KPNB1 Karyopherin subunit beta 1, Equus caballus [A0A9L0RDY1]

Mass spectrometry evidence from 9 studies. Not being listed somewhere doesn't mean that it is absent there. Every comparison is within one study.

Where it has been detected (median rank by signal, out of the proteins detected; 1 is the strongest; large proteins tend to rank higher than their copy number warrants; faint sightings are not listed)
  myofibroblasts: #220 of 3200 (1 study)
  synovial fluid: #140 of 670 (1 study)
  left ventricle: #620 of 4500 (1 study)
  right atrium: #640 of 4800 (1 study)
  right ventricle: #640 of 4600 (1 study)
  yolk sac fluid: #300 of 660 (1 study)
  left atrium: #710 of 3100 (3 studies, 580 to 1900)
  endometrium: #580 of 2000 (1 study)
  common digital extensor tendon: #850 of 3800 (1 study)
  deep digital flexor tendon: #870 of 3900 (1 study)
  superficial digital flexor tendon: #940 of 4600 (1 study)
  articular cartilage: #1500 of 3000 (1 study)